**Newly synthesized secreted proteins from human microsatellite-stable colorectal cancer organoids versus healthy colon organoids**

Patient-derived organoids from microsatellite-stable colorectal tumours and from healthy colonic epithelium were labelled for one day with β-ethynylserine, a threonine analogue taken up into newly made proteins. Labelled proteins in the medium were captured by click chemistry and quantified. Most microsatellite-stable colorectal cancers carry mutations that switch on Wnt/β-catenin signalling permanently, usually loss of APC.

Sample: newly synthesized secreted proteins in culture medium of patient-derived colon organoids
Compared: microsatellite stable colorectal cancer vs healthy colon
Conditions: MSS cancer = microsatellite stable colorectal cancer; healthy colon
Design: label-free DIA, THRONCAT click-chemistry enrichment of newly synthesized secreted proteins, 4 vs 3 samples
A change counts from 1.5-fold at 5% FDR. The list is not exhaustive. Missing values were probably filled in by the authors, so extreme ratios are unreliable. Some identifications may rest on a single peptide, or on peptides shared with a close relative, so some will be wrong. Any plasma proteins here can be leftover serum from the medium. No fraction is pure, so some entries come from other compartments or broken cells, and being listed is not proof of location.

Of 3303 proteins tested, 112 were higher and 6 lower in “MSS cancer” than in “healthy colon”.

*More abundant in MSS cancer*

| Gene name | Name | Fold change | q |
| --- | --- | --- | --- |
| REN | Renin | 500x | 0.04 |
| CST7 | Cystatin-F | 170x | 0.02 |
| C2 | Complement C2 | 150x | 0.01 |
| NOTUM | Palmitoleoyl-protein carboxylesterase NOTUM | 140x | 0.01 |
| KLK8 | Kallikrein-8 | 110x | 0.01 |
| FGFR3 | Fibroblast growth factor receptor 3 | 110x | 0.01 |
| SHISA5 | Protein shisa-5 | 110x | 0.02 |
| ERV3-1 | Endogenous retrovirus group 3 member 1 Env polyprotein | 100x | 0.02 |
| RNASE6 | Ribonuclease K6 | 90x | 0.01 |
| MMP14.1 |  | 69x | 0.01 |
| PLA2G15 | Lysosomal phospholipase A and acyltransferase | 56x | 0.01 |
| EXT1.1 |  | 55x | 0.009 |
| TGFBI | Transforming growth factor-beta-induced protein ig-h3 | 44x | 0.02 |
| CHI3L1 | Chitinase-3-like protein 1 | 44x | 0.01 |
| DKK4 | Dickkopf-related protein 4 | 41x | 0.04 |
| NUCB1.1 |  | 37x | 0.05 |
| GPR15LG | Protein GPR15LG | 31x | 0.05 |
| EFNA3 | Ephrin-A3 | 30x | 0.03 |
| GDF11 | Growth/differentiation factor 11 | 28x | 0.01 |
| MMP2 | 72 kDa type IV collagenase | 27x | 0.03 |
| SRPX2 | Sushi repeat-containing protein SRPX2 | 27x | 0.02 |
| LDLR.1 |  | 26x | 0.04 |
| TRABD2A | Metalloprotease TIKI1 | 23x | 0.03 |
| NOTCH1 | Neurogenic locus notch homolog protein 1 | 23x | 0.01 |
| CCL24 | C-C motif chemokine 24 | 23x | 0.03 |
| INHBB | Inhibin beta B chain | 23x | 0.05 |
| METRN | Meteorin | 23x | 0.01 |
| SEMA4D | Semaphorin-4D | 22x | 0.01 |
| VWA2 | von Willebrand factor A domain-containing protein 2 | 22x | 0.01 |
| RNASE1 | Ribonuclease pancreatic | 20x | 0.01 |
| SEMA5A | Semaphorin-5A | 20x | 0.05 |
| AKR1C2 | Aldo-keto reductase family 1 member C2 | 19x | 0.02 |
| PPT1 | Palmitoyl-protein thioesterase 1 | 19x | 0.03 |
| PRAP1 | Proline-rich acidic protein 1 | 18x | 0.01 |
| PLTP | Phospholipid transfer protein | 18x | 0.01 |
| ANKK1 | Ankyrin repeat and protein kinase domain-containing protein 1 | 17x | 0.05 |
| SERPINE2 | Glia-derived nexin | 17x | 0.01 |
| MICB | MHC class I polypeptide-related sequence B | 16x | 0.03 |
| ATF6 | Cyclic AMP-dependent transcription factor ATF-6 alpha | 15x | 0.01 |
| GAL | Galanin peptides | 15x | 0.01 |
| BAMBI | BMP and activin membrane-bound inhibitor homolog | 14x | 0.01 |
| AOC1 | Diamine oxidase [copper-containing] | 14x | 0.01 |
| ABHD14A | Protein ABHD14A | 13x | 0.03 |
| GGH | Gamma-glutamyl hydrolase | 13x | 0.02 |
| NPW | Neuropeptide W | 13x | 0.01 |
| EFNB2 | Ephrin-B2 | 12x | 0.02 |
| FGFR4 | Fibroblast growth factor receptor 4 | 12x | 0.01 |
| ATF6B | Cyclic AMP-dependent transcription factor ATF-6 beta | 11x | 0.01 |
| PTPRD | Receptor-type tyrosine-protein phosphatase delta | 11x | 0.04 |
| PLOD3 | Multifunctional procollagen lysine hydroxylase and glycosyltransferase LH3 | 11x | 0.01 |
| TNFRSF11B | Tumor necrosis factor receptor superfamily member 11B | 11x | 0.04 |
| FAT1 | Protocadherin Fat 1 | 10x | 0.02 |
| LRP6 | Low-density lipoprotein receptor-related protein 6 | 10x | 0.04 |
| GALNT12 | Polypeptide N-acetylgalactosaminyltransferase 12 | 10x | 0.04 |
| MMP11 | Stromelysin-3 | 10x | 0.01 |
| B4GALT4 | Beta-1,4-galactosyltransferase 4 | 9.8x | 0.01 |
| LRP5 | Low-density lipoprotein receptor-related protein 5 | 9.6x | 0.04 |
| PTGFRN | Prostaglandin F2 receptor negative regulator | 9.5x | 0.05 |
| IGFBP2 | Insulin-like growth factor-binding protein 2 | 9.3x | 0.01 |
| IFNAR2 | Interferon alpha/beta receptor 2 | 9.2x | 0.01 |
| QPCT | Glutaminyl-peptide cyclotransferase | 9.1x | 0.02 |
| B3GNT3 | N-acetyllactosaminide beta-1,3-N-acetylglucosaminyltransferase 3 | 9.1x | 0.02 |
| FAT1.1 |  | 8.9x | 0.03 |
| CDH17 | Cadherin-17 | 8.8x | 0.02 |
| CDH3 | Cadherin-3 | 8.8x | 0.01 |
| KIAA0319L | Dyslexia-associated protein KIAA0319-like protein | 8.6x | 0.04 |
| B3GAT3 | Galactosylgalactosylxylosylprotein 3-beta-glucuronosyltransferase 3 | 8.6x | 0.02 |
| TMED3 | Transmembrane emp24 domain-containing protein 3 | 8.3x | 0.03 |
| EPCAM | Epithelial cell adhesion molecule | 8.3x | 0.05 |
| SLC3A2 | Amino acid transporter heavy chain SLC3A2 | 8.3x | 0.03 |
| COX16 | Cytochrome c oxidase assembly protein COX16 homolog, mitochondrial | 8.2x | 0.04 |
| BMP6 | Bone morphogenetic protein 6 | 8x | 0.02 |
| HS6ST1.2 |  | 7.8x | 0.04 |
| PRSS23 | Serine protease 23 | 7.4x | 0.02 |
| MBTPS1 | Membrane-bound transcription factor site-1 protease | 7.3x | 0.04 |
| STC2 | Stanniocalcin-2 | 7.2x | 0.03 |
| APLP2 | Amyloid beta precursor like protein 2 | 7.2x | 0.04 |
| ADAM17 | Disintegrin and metalloproteinase domain-containing protein 17 | 7.2x | 0.03 |
| GXYLT1 | Glucoside xylosyltransferase 1 | 7.1x | 0.03 |
| LFNG | Beta-1,3-N-acetylglucosaminyltransferase lunatic fringe | 7.1x | 0.05 |
| EPHA1 | Ephrin type-A receptor 1 | 7x | 0.03 |
| MGAT5 | Alpha-1,6-mannosylglycoprotein 6-beta-N-acetylglucosaminyltransferase A | 6.9x | 0.04 |
| EXT2 | Exostosin-2 | 6.8x | 0.03 |
| EXT1 | Exostosin-1 | 6.8x | 0.03 |
| SEMA3A | Semaphorin-3A | 6.2x | 0.03 |
| BMP7 | Bone morphogenetic protein 7 | 6.2x | 0.05 |
| EFNA1 | Ephrin-A1 | 6.1x | 0.01 |
| EPHA4.1 |  | 6x | 0.03 |
| PTPRF | Receptor-type tyrosine-protein phosphatase F | 6x | 0.03 |
| FAM171A1 | Protein FAM171A1 | 6x | 0.04 |
| CD46 | Membrane cofactor protein | 5.9x | 0.02 |
| NUCB1 | Nucleobindin-1 | 5.9x | 0.01 |
| EPHB4 | Ephrin type-B receptor 4 | 5.8x | 0.03 |
| TXNDC16 | Thioredoxin domain-containing protein 16 | 5.8x | 0.04 |
| DDR1 | Epithelial discoidin domain-containing receptor 1 | 5.7x | 0.02 |
| NECTIN4 | Nectin-4 | 5.7x | 0.05 |
| SERPINI1 | Neuroserpin | 5.6x | 0.01 |
| GRN | Progranulin | 5.6x | 0.01 |
| CDH1 | Cadherin-1 | 5.5x | 0.04 |
| CHID1 | Chitinase domain-containing protein 1 | 5.3x | 0.04 |
| HS6ST1 | Heparan-sulfate 6-O-sulfotransferase 1 | 5.1x | 0.02 |
| TGFBR3 | Transforming growth factor beta receptor type 3 | 5x | 0.01 |
| ATP6AP2 | Renin receptor | 4.6x | 0.05 |
| CRELD1 | Protein disulfide isomerase CRELD1 | 4.5x | 0.04 |
| PPP2R1A.1 |  | 4.4x | 0.04 |
| SLC39A10 | Zinc transporter ZIP10 | 4.3x | 0.04 |
| RAC1 | Ras-related C3 botulinum toxin substrate 1 | 4.3x | 0.05 |
| GBA1 | Lysosomal acid glucosylceramidase | 4.1x | 0.04 |
| HYOU1 | Hypoxia up-regulated protein 1 | 3.7x | 0.03 |
| SERPINF1 | Pigment epithelium-derived factor | 3.3x | 0.04 |
| AZGP1 | Zinc-alpha-2-glycoprotein | 3.1x | 0.02 |
| CLIC1 | Chloride intracellular channel protein 1 | 2.7x | 0.04 |

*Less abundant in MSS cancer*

| Gene | Protein | Fold change | q |
| --- | --- | --- | --- |
| ANXA10 | Annexin A10 | 71x | 0.01 |
| MUC1 | Mucin-1 | 49x | 0.01 |
| ALDH1A3 | Retinaldehyde dehydrogenase 3 | 23x | 0.01 |
| PCDH7 | Protocadherin-7 | 17x | 0.03 |
| AKR1B10.1 |  | 15x | 0.01 |
| AGR3 | Anterior gradient protein 3 | 15x | 0.05 |

Several Wnt target genes that also act as feedback antagonists of Wnt signalling are much higher in the cancer organoids, including NOTUM, DKK4 and TRABD2A (TIKI1). Secretory and differentiation products of normal epithelium, such as MUC1 and AGR3, are lower. Tumour and normal organoids are expanded in different growth media before a shared labelling medium, and proteins near the detection limit in one group can show very large fold changes.